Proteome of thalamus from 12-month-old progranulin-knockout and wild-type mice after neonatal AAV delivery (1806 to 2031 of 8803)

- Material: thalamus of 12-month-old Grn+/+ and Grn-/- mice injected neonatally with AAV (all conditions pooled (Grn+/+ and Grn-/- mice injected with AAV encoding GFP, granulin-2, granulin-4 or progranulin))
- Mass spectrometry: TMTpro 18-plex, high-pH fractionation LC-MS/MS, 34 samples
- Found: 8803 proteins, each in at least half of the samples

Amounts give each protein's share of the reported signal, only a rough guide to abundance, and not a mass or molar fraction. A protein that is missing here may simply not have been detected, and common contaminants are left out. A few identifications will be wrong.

{"rank": 1806, "gene_name": "Rims2", "abundance (ppm)": 140}
{"rank": 1807, "gene_name": "Plpp3", "abundance (ppm)": 140}
{"rank": 1808, "gene_name": "Fgf12", "abundance (ppm)": 140}
{"rank": 1809, "gene_name": "Nova1", "abundance (ppm)": 140}
{"rank": 1810, "gene_name": "Cacna1b", "abundance (ppm)": 140}
{"rank": 1811, "gene_name": "Adam10", "abundance (ppm)": 140}
{"rank": 1812, "gene_name": "Eci2", "abundance (ppm)": 140}
{"rank": 1813, "gene_name": "Rpl30", "abundance (ppm)": 140}
{"rank": 1814, "gene_name": "Slc30a9", "abundance (ppm)": 140}
{"rank": 1815, "gene_name": "Cygb", "abundance (ppm)": 140}
{"rank": 1816, "gene_name": "Scrn3", "abundance (ppm)": 140}
{"rank": 1817, "gene_name": "Capns1", "abundance (ppm)": 140}
{"rank": 1818, "gene_name": "Atp5f1d", "abundance (ppm)": 140}
{"rank": 1819, "gene_name": "Sema4a", "abundance (ppm)": 140}
{"rank": 1820, "gene_name": "Tmem65", "abundance (ppm)": 140}
{"rank": 1821, "gene_name": "Csnk2a2", "abundance (ppm)": 140}
{"rank": 1822, "gene_name": "Q3THJ6", "abundance (ppm)": 140}
{"rank": 1823, "gene_name": "Lcp1", "abundance (ppm)": 140}
{"rank": 1824, "gene_name": "Rnmt", "abundance (ppm)": 140}
{"rank": 1825, "gene_name": "Itgb8", "abundance (ppm)": 140}
{"rank": 1826, "gene_name": "Fth1", "abundance (ppm)": 140}
{"rank": 1827, "gene_name": "Supt16", "abundance (ppm)": 140}
{"rank": 1828, "gene_name": "Habp4", "abundance (ppm)": 140}
{"rank": 1829, "gene_name": "Nt5c3a", "abundance (ppm)": 140}
{"rank": 1830, "gene_name": "Tns1", "abundance (ppm)": 140}
{"rank": 1831, "gene_name": "Abhd10", "abundance (ppm)": 140}
{"rank": 1832, "gene_name": "Ykt6", "abundance (ppm)": 140}
{"rank": 1833, "gene_name": "Inpp1", "abundance (ppm)": 140}
{"rank": 1834, "gene_name": "Ddx6", "abundance (ppm)": 140}
{"rank": 1835, "gene_name": "Slc27a1", "abundance (ppm)": 140}
{"rank": 1836, "gene_name": "Agap1", "abundance (ppm)": 140}
{"rank": 1837, "gene_name": "Slc39a12", "abundance (ppm)": 140}
{"rank": 1838, "gene_name": "Ndufa6", "abundance (ppm)": 140}
{"rank": 1839, "gene_name": "Srpk2", "abundance (ppm)": 140}
{"rank": 1840, "gene_name": "Dctn4", "abundance (ppm)": 140}
{"rank": 1841, "gene_name": "Arpc5", "abundance (ppm)": 140}
{"rank": 1842, "gene_name": "Rpl35a", "abundance (ppm)": 140}
{"rank": 1843, "gene_name": "Rb1cc1", "abundance (ppm)": 140}
{"rank": 1844, "gene_name": "Pnpt1", "abundance (ppm)": 140}
{"rank": 1845, "gene_name": "Nln", "abundance (ppm)": 140}
{"rank": 1846, "gene_name": "Pds5b", "abundance (ppm)": 140}
{"rank": 1847, "gene_name": "Jup", "abundance (ppm)": 140}
{"rank": 1848, "gene_name": "Gabarapl2", "abundance (ppm)": 140}
{"rank": 1849, "gene_name": "Xpo5", "abundance (ppm)": 140}
{"rank": 1850, "gene_name": "Pik3c3", "abundance (ppm)": 140}
{"rank": 1851, "gene_name": "Apc", "abundance (ppm)": 140}
{"rank": 1852, "gene_name": "Ncoa7", "abundance (ppm)": 140}
{"rank": 1853, "gene_name": "Exoc3", "abundance (ppm)": 140}
{"rank": 1854, "gene_name": "Akap9", "abundance (ppm)": 140}
{"rank": 1855, "gene_name": "Cmpk2", "abundance (ppm)": 140}
{"rank": 1856, "gene_name": "Decr1", "abundance (ppm)": 140}
{"rank": 1857, "gene_name": "Mtmr2", "abundance (ppm)": 140}
{"rank": 1858, "gene_name": "Tnks1bp1", "abundance (ppm)": 140}
{"rank": 1859, "gene_name": "Abca2", "abundance (ppm)": 140}
{"rank": 1860, "gene_name": "Acot13", "abundance (ppm)": 140}
{"rank": 1861, "gene_name": "Mat2b", "abundance (ppm)": 140}
{"rank": 1862, "gene_name": "Wasl", "abundance (ppm)": 140}
{"rank": 1863, "gene_name": "Nans", "abundance (ppm)": 140}
{"rank": 1864, "gene_name": "Acy1", "abundance (ppm)": 140}
{"rank": 1865, "gene_name": "Prune1", "abundance (ppm)": 140}
{"rank": 1866, "gene_name": "Rab5c", "abundance (ppm)": 140}
{"rank": 1867, "gene_name": "Rps17", "abundance (ppm)": 140}
{"rank": 1868, "gene_name": "RTRAF", "abundance (ppm)": 140}
{"rank": 1869, "gene_name": "Metap2", "abundance (ppm)": 140}
{"rank": 1870, "gene_name": "Acsf3", "abundance (ppm)": 140}
{"rank": 1871, "gene_name": "Sltm", "abundance (ppm)": 140}
{"rank": 1872, "gene_name": "Gfra2", "abundance (ppm)": 140}
{"rank": 1873, "gene_name": "Flad1", "abundance (ppm)": 140}
{"rank": 1874, "gene_name": "Dis3l2", "abundance (ppm)": 140}
{"rank": 1875, "gene_name": "Tmx2", "abundance (ppm)": 140}
{"rank": 1876, "gene_name": "Pgap1", "abundance (ppm)": 140}
{"rank": 1877, "gene_name": "Gmpr2", "abundance (ppm)": 140}
{"rank": 1878, "gene_name": "Cacna2d3", "abundance (ppm)": 140}
{"rank": 1879, "gene_name": "Qki", "abundance (ppm)": 140}
{"rank": 1880, "gene_name": "Prpsap2", "abundance (ppm)": 140}
{"rank": 1881, "gene_name": "Akt1", "abundance (ppm)": 140}
{"rank": 1882, "gene_name": "Ipo4", "abundance (ppm)": 140}
{"rank": 1883, "gene_name": "Rpl23a", "abundance (ppm)": 140}
{"rank": 1884, "gene_name": "Ndufv3", "abundance (ppm)": 140}
{"rank": 1885, "gene_name": "Vps16", "abundance (ppm)": 140}
{"rank": 1886, "gene_name": "Ralgapb", "abundance (ppm)": 140}
{"rank": 1887, "gene_name": "Elob", "abundance (ppm)": 140}
{"rank": 1888, "gene_name": "Pdk2", "abundance (ppm)": 140}
{"rank": 1889, "gene_name": "Hint3", "abundance (ppm)": 140}
{"rank": 1890, "gene_name": "Psme1", "abundance (ppm)": 140}
{"rank": 1891, "gene_name": "Lgalsl", "abundance (ppm)": 140}
{"rank": 1892, "gene_name": "Scamp5", "abundance (ppm)": 140}
{"rank": 1893, "gene_name": "Acap2", "abundance (ppm)": 140}
{"rank": 1894, "gene_name": "Rps6ka1", "abundance (ppm)": 140}
{"rank": 1895, "gene_name": "Pmpca", "abundance (ppm)": 140}
{"rank": 1896, "gene_name": "Nedd8", "abundance (ppm)": 140}
{"rank": 1897, "gene_name": "Mcts1", "abundance (ppm)": 140}
{"rank": 1898, "gene_name": "Psmb1", "abundance (ppm)": 140}
{"rank": 1899, "gene_name": "Wdr13", "abundance (ppm)": 140}
{"rank": 1900, "gene_name": "Mark4", "abundance (ppm)": 140}
{"rank": 1901, "gene_name": "Mpi", "abundance (ppm)": 140}
{"rank": 1902, "gene_name": "Cenpv", "abundance (ppm)": 140}
{"rank": 1903, "gene_name": "Aplp2", "abundance (ppm)": 140}
{"rank": 1904, "gene_name": "Rbbp9", "abundance (ppm)": 140}
{"rank": 1905, "gene_name": "Ruvbl1", "abundance (ppm)": 140}
{"rank": 1906, "gene_name": "Rabl6", "abundance (ppm)": 140}
{"rank": 1907, "gene_name": "Bsg", "abundance (ppm)": 140}
{"rank": 1908, "gene_name": "Pabpc4", "abundance (ppm)": 140}
{"rank": 1909, "gene_name": "Tecr", "abundance (ppm)": 140}
{"rank": 1910, "gene_name": "Vps8", "abundance (ppm)": 140}
{"rank": 1911, "gene_name": "Appl2", "abundance (ppm)": 140}
{"rank": 1912, "gene_name": "Actr1a", "abundance (ppm)": 140}
{"rank": 1913, "gene_name": "Rras", "abundance (ppm)": 140}
{"rank": 1914, "gene_name": "Tbca", "abundance (ppm)": 140}
{"rank": 1915, "gene_name": "Slc17a6", "abundance (ppm)": 140}
{"rank": 1916, "gene_name": "Hpx", "abundance (ppm)": 140}
{"rank": 1917, "gene_name": "Taok2", "abundance (ppm)": 140}
{"rank": 1918, "gene_name": "Sez6l2", "abundance (ppm)": 140}
{"rank": 1919, "gene_name": "Sugp2", "abundance (ppm)": 140}
{"rank": 1920, "gene_name": "Trappc11", "abundance (ppm)": 130}
{"rank": 1921, "gene_name": "Fmnl1", "abundance (ppm)": 130}
{"rank": 1922, "gene_name": "Macroh2a2", "abundance (ppm)": 130}
{"rank": 1923, "gene_name": "Ggt7", "abundance (ppm)": 130}
{"rank": 1924, "gene_name": "Sbds", "abundance (ppm)": 130}
{"rank": 1925, "gene_name": "Pdxdc1", "abundance (ppm)": 130}
{"rank": 1926, "gene_name": "Mff", "abundance (ppm)": 130}
{"rank": 1927, "gene_name": "Gstz1", "abundance (ppm)": 130}
{"rank": 1928, "gene_name": "Fhl1", "abundance (ppm)": 130}
{"rank": 1929, "gene_name": "Nedd4", "abundance (ppm)": 130}
{"rank": 1930, "gene_name": "Prmt1", "abundance (ppm)": 130}
{"rank": 1931, "gene_name": "Cpt1a", "abundance (ppm)": 130}
{"rank": 1932, "gene_name": "Dmxl1", "abundance (ppm)": 130}
{"rank": 1933, "gene_name": "Itgb1", "abundance (ppm)": 130}
{"rank": 1934, "gene_name": "Washc4", "abundance (ppm)": 130}
{"rank": 1935, "gene_name": "Lcmt1", "abundance (ppm)": 130}
{"rank": 1936, "gene_name": "Ubqln1", "abundance (ppm)": 130}
{"rank": 1937, "gene_name": "Ppp4r4", "abundance (ppm)": 130}
{"rank": 1938, "gene_name": "M6pr", "abundance (ppm)": 130}
{"rank": 1939, "gene_name": "Spg7", "abundance (ppm)": 130}
{"rank": 1940, "gene_name": "Kcnd2", "abundance (ppm)": 130}
{"rank": 1941, "gene_name": "Nrgn", "abundance (ppm)": 130}
{"rank": 1942, "gene_name": "Snx4", "abundance (ppm)": 130}
{"rank": 1943, "gene_name": "Prkar1b", "abundance (ppm)": 130}
{"rank": 1944, "gene_name": "Adar", "abundance (ppm)": 130}
{"rank": 1945, "gene_name": "Trim9", "abundance (ppm)": 130}
{"rank": 1946, "gene_name": "Tenm1", "abundance (ppm)": 130}
{"rank": 1947, "gene_name": "Prpf19", "abundance (ppm)": 130}
{"rank": 1948, "gene_name": "Heatr5b", "abundance (ppm)": 130}
{"rank": 1949, "gene_name": "Nop56", "abundance (ppm)": 130}
{"rank": 1950, "gene_name": "Hsbp1", "abundance (ppm)": 130}
{"rank": 1951, "gene_name": "Lin7a", "abundance (ppm)": 130}
{"rank": 1952, "gene_name": "Endod1", "abundance (ppm)": 130}
{"rank": 1953, "gene_name": "Hcn4", "abundance (ppm)": 130}
{"rank": 1954, "gene_name": "Kpna6", "abundance (ppm)": 130}
{"rank": 1955, "gene_name": "Creld1", "abundance (ppm)": 130}
{"rank": 1956, "gene_name": "Atl3", "abundance (ppm)": 130}
{"rank": 1957, "gene_name": "Gdap1l1", "abundance (ppm)": 130}
{"rank": 1958, "gene_name": "Epn2", "abundance (ppm)": 130}
{"rank": 1959, "gene_name": "Septin11", "abundance (ppm)": 130}
{"rank": 1960, "gene_name": "Atxn2", "abundance (ppm)": 130}
{"rank": 1961, "gene_name": "Cacybp", "abundance (ppm)": 130}
{"rank": 1962, "gene_name": "Rpl17", "abundance (ppm)": 130}
{"rank": 1963, "gene_name": "Pdk1", "abundance (ppm)": 130}
{"rank": 1964, "gene_name": "Tpm2", "abundance (ppm)": 130}
{"rank": 1965, "gene_name": "Oscp1", "abundance (ppm)": 130}
{"rank": 1966, "gene_name": "Fbxo41", "abundance (ppm)": 130}
{"rank": 1967, "gene_name": "Ppp6r3", "abundance (ppm)": 130}
{"rank": 1968, "gene_name": "Elp3", "abundance (ppm)": 130}
{"rank": 1969, "gene_name": "Rcc2", "abundance (ppm)": 130}
{"rank": 1970, "gene_name": "Timm50", "abundance (ppm)": 130}
{"rank": 1971, "gene_name": "Dhx30", "abundance (ppm)": 130}
{"rank": 1972, "gene_name": "Kcnip4", "abundance (ppm)": 130}
{"rank": 1973, "gene_name": "Rab4a", "abundance (ppm)": 130}
{"rank": 1974, "gene_name": "Ephx1", "abundance (ppm)": 130}
{"rank": 1975, "gene_name": "Tsnax", "abundance (ppm)": 130}
{"rank": 1976, "gene_name": "Rpl9", "abundance (ppm)": 130}
{"rank": 1977, "gene_name": "Kifbp", "abundance (ppm)": 130}
{"rank": 1978, "gene_name": "Ilf2", "abundance (ppm)": 130}
{"rank": 1979, "gene_name": "Hsd17b11", "abundance (ppm)": 130}
{"rank": 1980, "gene_name": "Setd7", "abundance (ppm)": 130}
{"rank": 1981, "gene_name": "Hnrnpa0", "abundance (ppm)": 130}
{"rank": 1982, "gene_name": "Eri3", "abundance (ppm)": 130}
{"rank": 1983, "gene_name": "Washc5", "abundance (ppm)": 130}
{"rank": 1984, "gene_name": "Tmx4", "abundance (ppm)": 130}
{"rank": 1985, "gene_name": "Cdh11", "abundance (ppm)": 130}
{"rank": 1986, "gene_name": "Mvp", "abundance (ppm)": 130}
{"rank": 1987, "gene_name": "Twf2", "abundance (ppm)": 130}
{"rank": 1988, "gene_name": "Dnajb4", "abundance (ppm)": 130}
{"rank": 1989, "gene_name": "Arl3", "abundance (ppm)": 130}
{"rank": 1990, "gene_name": "Adgrb1", "abundance (ppm)": 130}
{"rank": 1991, "gene_name": "Tacc1", "abundance (ppm)": 130}
{"rank": 1992, "gene_name": "Arsb", "abundance (ppm)": 130}
{"rank": 1993, "gene_name": "Dab2ip", "abundance (ppm)": 130}
{"rank": 1994, "gene_name": "Srp68", "abundance (ppm)": 130}
{"rank": 1995, "gene_name": "Pikfyve", "abundance (ppm)": 130}
{"rank": 1996, "gene_name": "Rps8", "abundance (ppm)": 130}
{"rank": 1997, "gene_name": "Washc2", "abundance (ppm)": 130}
{"rank": 1998, "gene_name": "Clint1", "abundance (ppm)": 130}
{"rank": 1999, "gene_name": "Vps4b", "abundance (ppm)": 130}
{"rank": 2000, "gene_name": "Psmb4", "abundance (ppm)": 130}
{"rank": 2001, "gene_name": "Tmed2", "abundance (ppm)": 130}
{"rank": 2002, "gene_name": "Wipi2", "abundance (ppm)": 130}
{"rank": 2003, "gene_name": "Prickle2", "abundance (ppm)": 130}
{"rank": 2004, "gene_name": "Rap2b", "abundance (ppm)": 130}
{"rank": 2005, "gene_name": "Ptpn9", "abundance (ppm)": 130}
{"rank": 2006, "gene_name": "Ptprn", "abundance (ppm)": 130}
{"rank": 2007, "gene_name": "Pcbp2", "abundance (ppm)": 130}
{"rank": 2008, "gene_name": "Setd3", "abundance (ppm)": 130}
{"rank": 2009, "gene_name": "Tomm40", "abundance (ppm)": 130}
{"rank": 2010, "gene_name": "Ak2", "abundance (ppm)": 130}
{"rank": 2011, "gene_name": "Vps35l", "abundance (ppm)": 130}
{"rank": 2012, "gene_name": "Tsn", "abundance (ppm)": 130}
{"rank": 2013, "gene_name": "Coro7", "abundance (ppm)": 130}
{"rank": 2014, "gene_name": "Ica1", "abundance (ppm)": 130}
{"rank": 2015, "gene_name": "Uba5", "abundance (ppm)": 130}
{"rank": 2016, "gene_name": "Shroom2", "abundance (ppm)": 130}
{"rank": 2017, "gene_name": "Faah", "abundance (ppm)": 130}
{"rank": 2018, "gene_name": "Slc2a1", "abundance (ppm)": 130}
{"rank": 2019, "gene_name": "Nova2", "abundance (ppm)": 130}
{"rank": 2020, "gene_name": "Pdzd8", "abundance (ppm)": 130}
{"rank": 2021, "gene_name": "Fah", "abundance (ppm)": 130}
{"rank": 2022, "gene_name": "Nudcd1", "abundance (ppm)": 130}
{"rank": 2023, "gene_name": "Pepd", "abundance (ppm)": 130}
{"rank": 2024, "gene_name": "Agpat4", "abundance (ppm)": 130}
{"rank": 2025, "gene_name": "Nlgn2", "abundance (ppm)": 130}
{"rank": 2026, "gene_name": "Spock2", "abundance (ppm)": 130}
{"rank": 2027, "gene_name": "Acads", "abundance (ppm)": 130}
{"rank": 2028, "gene_name": "Ahcyl2", "abundance (ppm)": 130}
{"rank": 2029, "gene_name": "Snrpd2", "abundance (ppm)": 130}
{"rank": 2030, "gene_name": "Tagln2", "abundance (ppm)": 130}
{"rank": 2031, "gene_name": "Hsd17b12", "abundance (ppm)": 130}